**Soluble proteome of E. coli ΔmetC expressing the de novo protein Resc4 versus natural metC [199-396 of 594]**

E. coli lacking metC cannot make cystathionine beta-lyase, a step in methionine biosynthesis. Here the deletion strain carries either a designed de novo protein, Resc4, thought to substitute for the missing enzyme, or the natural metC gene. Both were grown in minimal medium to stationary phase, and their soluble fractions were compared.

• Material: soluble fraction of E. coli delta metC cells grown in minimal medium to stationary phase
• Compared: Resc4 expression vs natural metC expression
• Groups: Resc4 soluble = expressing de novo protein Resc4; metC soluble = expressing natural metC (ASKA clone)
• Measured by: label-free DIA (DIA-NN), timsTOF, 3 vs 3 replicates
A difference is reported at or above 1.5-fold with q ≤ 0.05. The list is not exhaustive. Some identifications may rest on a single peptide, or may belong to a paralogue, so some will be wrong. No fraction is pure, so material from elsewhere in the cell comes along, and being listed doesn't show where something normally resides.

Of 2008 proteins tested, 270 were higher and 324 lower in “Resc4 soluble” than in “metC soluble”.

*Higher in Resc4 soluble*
• bioF: 2.4×, 3/3 agree, q=0.0009
• clsC: 2.4×, 3/3 agree, q=0.01
• fic: 2.4×, 3/3 agree, q=0.006
• potF: 2.4×, 3/3 agree, q=0.0005
• yohF: 2.4×, 3/3 agree, q=0.003
• yegP: 2.4×, 3/3 agree, q=0.001
• kbl: 2.3×, 3/3 agree, q=0.002
• yqjG: 2.3×, 3/3 agree, q=0.001
• yedP: 2.3×, 3/3 agree, q=0.002
• ycgM: 2.3×, 3/3 agree, q=0.001
• yqjD: 2.3×, 3/3 agree, q=0.002
• mraZ: 2.3×, 3/3 agree, q=0.0005
• hisD: 2.3×, 3/3 agree, q=0.002
• ybiJ: 2.3×, 3/3 agree, q=0.04
• thiM: 2.2×, 3/3 agree, q=0.002
• add: 2.2×, 3/3 agree, q=0.0007
• uvrA: 2.2×, 3/3 agree, q=0.01
• metI: 2.2×, 3/3 agree, q=0.003
• metQ: 2.2×, 3/3 agree, q=0.001
• amiC: 2.2×, 3/3 agree, q=0.002
• sdaA: 2.2×, 3/3 agree, q=0.005
• slmA: 2.2×, 3/3 agree, q=0.01
• htrL: 2.2×, 3/3 agree, q=0.02
• yghA: 2.2×, 3/3 agree, q=0.005
• pxpB: 2.2×, 3/3 agree, q=0.03
• ygiW: 2.2×, 3/3 agree, q=0.003
• rssB: 2.2×, 3/3 agree, q=0.001
• nnr: 2.2×, 3/3 agree, q=0.001
• ratA: 2.1×, 3/3 agree, q=0.01
• sad: 2.1×, 3/3 agree, q=0.001
• aceK: 2.1×, 3/3 agree, q=0.0007
• ykfB: 2.1×, 3/3 agree, q=0.03
• ilvN: 2.1×, 3/3 agree, q=0.0009
• yajO: 2.1×, 3/3 agree, q=0.02
• ydiF: 2.1×, 3/3 agree, q=0.03
• rsmH: 2.1×, 3/3 agree, q=0.003
• talA: 2.1×, 3/3 agree, q=0.003
• exbB: 2.1×, 3/3 agree, q=0.01
• yjdN: 2.1×, 3/3 agree, q=0.001
• yccX: 2×, 3/3 agree, q=0.002
• slt: 2×, 3/3 agree, q=0.0009
• qorA: 2×, 3/3 agree, q=0.0008
• ldhA: 2×, 3/3 agree, q=0.006
• bioB: 2×, 3/3 agree, q=0.04
• ybeL: 2×, 3/3 agree, q=0.03
• ygfF: 2×, 3/3 agree, q=0.03
• yhjJ: 2×, 3/3 agree, q=0.0008
• yfeK: 2×, 3/3 agree, q=0.02
• thiD: 2×, 3/3 agree, q=0.005
• rseB: 2×, 3/3 agree, q=0.001
• glcG: 2×, 3/3 agree, q=0.005
• ydcF: 2×, 3/3 agree, q=0.001
• dmlA: 2×, 3/3 agree, q=0.006
• dicA: 2×, 3/3 agree, q=0.02
• punR: 2×, 3/3 agree, q=0.02
• ycjY: 1.9×, 3/3 agree, q=0.003
• ppk: 1.9×, 3/3 agree, q=0.0007
• mak: 1.9×, 3/3 agree, q=0.01
• aceA: 1.9×, 3/3 agree, q=0.001
• dkgA: 1.9×, 3/3 agree, q=0.008
• yeaG: 1.9×, 3/3 agree, q=0.006
• aceE: 1.9×, 3/3 agree, q=0.0009
• roxA: 1.9×, 3/3 agree, q=0.001
• ivy: 1.9×, 3/3 agree, q=0.003
• yaeH: 1.9×, 3/3 agree, q=0.009
• aceF: 1.9×, 3/3 agree, q=0.001
• gabT: 1.9×, 3/3 agree, q=0.01
• curA: 1.9×, 3/3 agree, q=0.003
• gcvT: 1.9×, 3/3 agree, q=0.009
• hisG: 1.9×, 3/3 agree, q=0.001
• ppsR: 1.9×, 3/3 agree, q=0.006
• leuB: 1.9×, 3/3 agree, q=0.002
• ilvB: 1.9×, 3/3 agree, q=0.001
• yciW: 1.9×, 3/3 agree, q=0.008
• yebE: 1.9×, 3/3 agree, q=0.003
• rpoE: 1.9×, 3/3 agree, q=0.04
• rbsD: 1.8×, 3/3 agree, q=0.04
• ndh: 1.8×, 3/3 agree, q=0.01
• hcxB: 1.8×, 3/3 agree, q=0.0008
• hisA: 1.8×, 3/3 agree, q=0.001
• iscX: 1.8×, 3/3 agree, q=0.04
• gabD: 1.8×, 3/3 agree, q=0.006
• ytfQ: 1.8×, 3/3 agree, q=0.008
• artI: 1.8×, 3/3 agree, q=0.001
• gss: 1.8×, 3/3 agree, q=0.001
• sthA: 1.8×, 3/3 agree, q=0.001
• metG: 1.8×, 3/3 agree, q=0.002
• pncC: 1.8×, 3/3 agree, q=0.002
• waaB: 1.8×, 3/3 agree, q=0.02
• acnA: 1.8×, 3/3 agree, q=0.01
• pncB: 1.8×, 3/3 agree, q=0.001
• eutL: 1.8×, 3/3 agree, q=0.01
• cysP: 1.7×, 3/3 agree, q=0.003
• yeeZ: 1.7×, 3/3 agree, q=0.004
• fdx: 1.7×, 3/3 agree, q=0.03
• yafV: 1.7×, 3/3 agree, q=0.003
• rraA: 1.7×, 3/3 agree, q=0.003
• yjgR: 1.7×, 3/3 agree, q=0.003
• ytfP: 1.7×, 3/3 agree, q=0.004

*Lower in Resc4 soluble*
• pyrD: 2.6×, 3/3 agree, q=0.003
• ghxP: 2.6×, 2/2 agree, q=0.003
• fhuD: 2.6×, 3/3 agree, q=0.007
• rluE: 2.5×, 3/3 agree, q=0.001
• frmB: 2.5×, 3/3 agree, q=0.005
• rcsF: 2.5×, 3/3 agree, q=0.01
• narP: 2.5×, 3/3 agree, q=0.0006
• crfC: 2.5×, 2/2 agree, q=0.007
• plsC: 2.5×, 3/3 agree, q=0.004
• yajG: 2.5×, 3/3 agree, q=0.004
• rlhA: 2.4×, 3/3 agree, q=0.01
• topB: 2.4×, 3/3 agree, q=0.007
• nudI: 2.4×, 3/3 agree, q=0.003
• nemA: 2.4×, 3/3 agree, q=0.004
• aroF: 2.4×, 3/3 agree, q=0.007
• efp: 2.3×, 3/3 agree, q=0.01
• carA: 2.3×, 3/3 agree, q=0.0007
• efeB: 2.3×, 3/3 agree, q=0.001
• rlmN: 2.3×, 3/3 agree, q=0.001
• gatD: 2.3×, 3/3 agree, q=0.04
• dinI: 2.3×, 2/2 agree, q=0.02
• ompF: 2.3×, 3/3 agree, q=0.007
• cspA: 2.3×, 3/3 agree, q=0.004
• rluF: 2.3×, 3/3 agree, q=0.0005
• pyrB: 2.3×, 3/3 agree, q=0.0009
• rsfS: 2.3×, 3/3 agree, q=0.005
• pepE: 2.3×, 3/3 agree, q=0.005
• hisQ: 2.2×, 3/3 agree, q=0.02
• ompT: 2.2×, 3/3 agree, q=0.007
• fnr: 2.2×, 3/3 agree, q=0.003
• rpmD: 2.2×, 3/3 agree, q=0.005
• rpmG: 2.2×, 3/3 agree, q=0.004
• pal: 2.2×, 3/3 agree, q=0.003
• rlpA: 2.2×, 3/3 agree, q=0.0005
• recJ: 2.2×, 3/3 agree, q=0.002
• lolC: 2.2×, 3/3 agree, q=0.002
• ybhC: 2.2×, 3/3 agree, q=0.001
• deaD: 2.2×, 3/3 agree, q=0.02
• fes: 2.2×, 3/3 agree, q=0.05
• asnA: 2.2×, 3/3 agree, q=0.0004
• ygaC: 2.2×, 2/2 agree, q=0.02
• gltD: 2.2×, 3/3 agree, q=0.005
• wecE: 2.2×, 3/3 agree, q=0.001
• pitA: 2.2×, 2/2 agree, q=0.01
• fumB: 2.1×, 2/2 agree, q=0.04
• gltB: 2.1×, 3/3 agree, q=0.001
• purK: 2.1×, 3/3 agree, q=0.002
• cycA: 2.1×, 3/3 agree, q=0.01
• lolE: 2.1×, 3/3 agree, q=0.009
• pyrI: 2.1×, 3/3 agree, q=0.002
• nuoI: 2.1×, 3/3 agree, q=0.001
• uvrY: 2.1×, 3/3 agree, q=0.002
• rbbA: 2.1×, 2/2 agree, q=0.005
• cydB: 2.1×, 3/3 agree, q=0.01
• ygiS: 2.1×, 3/3 agree, q=0.01
• atpF: 2.1×, 3/3 agree, q=0.003
• fsaA: 2.1×, 2/2 agree, q=0.03
• zntB: 2.1×, 2/2 agree, q=0.03
• nrdF: 2.1×, 3/3 agree, q=0.04
• ftsW: 2.1×, 2/2 agree, q=0.01
• pyrH: 2.1×, 3/3 agree, q=0.0005
• proX: 2.1×, 3/3 agree, q=0.01
• ilvI: 2×, 3/3 agree, q=0.0007
• cueO: 2×, 3/3 agree, q=0.02
• epmB: 2×, 2/2 agree, q=0.008
• carB: 2×, 3/3 agree, q=0.0008
• bamE: 2×, 3/3 agree, q=0.003
• ftsK: 2×, 3/3 agree, q=0.002
• nagE: 2×, 3/3 agree, q=0.02
• msbA: 2×, 3/3 agree, q=0.003
• manX: 2×, 3/3 agree, q=0.001
• guaC: 2×, 3/3 agree, q=0.003
• lldD: 2×, 3/3 agree, q=0.01
• cstA: 2×, 3/3 agree, q=0.02
• rffG: 2×, 3/3 agree, q=0.002
• lolB: 2×, 2/2 agree, q=0.01
• rimP: 2×, 3/3 agree, q=0.008
• ybjP: 2×, 3/3 agree, q=0.008
• pflB: 2×, 3/3 agree, q=0.007
• yeaD: 2×, 3/3 agree, q=0.002
• epmA: 2×, 3/3 agree, q=0.007
• atl: 2×, 3/3 agree, q=0.002
• mprA: 2×, 3/3 agree, q=0.002
• yajD: 2×, 2/2 agree, q=0.03
• copA: 2×, 3/3 agree, q=0.02
• pyrG: 2×, 3/3 agree, q=0.001
• suhB: 2×, 3/3 agree, q=0.006
• btsR: 2×, 3/3 agree, q=0.005
• sdiA: 1.9×, 3/3 agree, q=0.009
• wbbI: 1.9×, 3/3 agree, q=0.002
• shiA: 1.9×, 3/3 agree, q=0.02
• betB: 1.9×, 3/3 agree, q=0.003
• ribB: 1.9×, 3/3 agree, q=0.04
• yobH: 1.9×, 3/3 agree, q=0.03
• rplD: 1.9×, 3/3 agree, q=0.002
• ubiT: 1.9×, 3/3 agree, q=0.04
• sohB: 1.9×, 3/3 agree, q=0.003
• priB: 1.9×, 3/3 agree, q=0.02
• nudK: 1.9×, 2/2 agree, q=0.01